**Gallus gallus CSTF2 (Cleavage stimulation factor subunit 2) [A0A3Q2UCR0]**

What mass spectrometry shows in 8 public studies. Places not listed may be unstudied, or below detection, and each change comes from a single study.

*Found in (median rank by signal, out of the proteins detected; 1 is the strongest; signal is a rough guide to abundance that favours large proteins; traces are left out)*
- bursa of Fabricius (Gallus gallus with Reticuloendotheliosis virus) | rank 1000 of 5600 (1 study)
- liver | rank 940 of 3300 (2 studies, 830 to 1100)
- midbrain | rank 1500 of 5800 (1 study)
- DT40 cells | rank 1900 of 5100 (2 studies, 1800 to 2000)
- chondrogenic micromass culture | rank 3400 of 5900 (1 study)

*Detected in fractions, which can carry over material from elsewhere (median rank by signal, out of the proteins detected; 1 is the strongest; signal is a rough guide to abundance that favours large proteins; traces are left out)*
- DT40 cells, chromatin | rank 210 of 4200 (1 study)

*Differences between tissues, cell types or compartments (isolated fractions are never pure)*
- migrasomes (collagen) vs cell body, in Gallus gallus embryo cells: 2.5x lower (n=3)
- migrasomes (trypsin) vs cell body, in Gallus gallus embryo cells: 2.4x lower (n=2)